LAMTOR3 – Ragulator complex protein LAMTOR3 in Gallus gallus [Q5ZIP2]

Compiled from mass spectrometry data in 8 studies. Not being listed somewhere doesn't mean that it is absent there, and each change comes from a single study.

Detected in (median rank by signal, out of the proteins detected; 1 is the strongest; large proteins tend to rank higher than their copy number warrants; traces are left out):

chondrogenic micromass culture	no. 2000 of 5900 (1 study)
midbrain	no. 2100 of 5800 (1 study)
brain	no. 2600 of 6300 (1 study)
liver	no. 2700 of 5300 (1 study)
DT40 cells	no. 3000 of 5100 (2 studies, 1900 to 4100)
bursa of Fabricius (Gallus gallus with Reticuloendotheliosis virus)	no. 3400 of 5600 (1 study)

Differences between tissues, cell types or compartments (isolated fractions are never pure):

migrasomes (trypsin) vs cell body — Gallus gallus embryo cells — 1.5-fold higher (n=2)